# SLC12A5 Solute carrier family 12 member 5, Macaca mulatta [I2CUQ9]

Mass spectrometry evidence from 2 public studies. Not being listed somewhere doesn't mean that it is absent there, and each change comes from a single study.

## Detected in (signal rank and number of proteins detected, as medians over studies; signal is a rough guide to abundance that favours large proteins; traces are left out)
- supramarginal gyrus	no. 480 of 6200 (1 study)
- frontal pole	no. 520 of 6000 (1 study)
- dorsolateral prefrontal cortex	no. 230 of 1100 (1 study)
- superior temporal gyrus	no. 540 of 6000 (1 study)
- primary visual cortex	no. 250 of 1200 (1 study)
- hippocampus	no. 600 of 5800 (1 study)
- entorhinal cortex	no. 430 of 1300 (1 study)
- hypothalamus	no. 1200 of 6100 (1 study)
- ovary	no. 1500 of 4400 (1 study)